Felis catus LRP2 – EGF-like domain-containing protein

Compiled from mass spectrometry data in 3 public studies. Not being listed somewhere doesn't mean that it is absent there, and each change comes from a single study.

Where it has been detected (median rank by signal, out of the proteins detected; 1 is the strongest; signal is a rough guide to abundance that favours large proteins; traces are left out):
* renal cortex  no. 9 of 2600 (1 study)
* renal medulla  no. 22 of 2400 (1 study)
* urine  no. 61 of 200 (1 study)

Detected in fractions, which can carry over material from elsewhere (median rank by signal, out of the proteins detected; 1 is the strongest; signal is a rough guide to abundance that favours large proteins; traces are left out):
* kidney, amyloid fibril extract  no. 23 of 390 (1 study)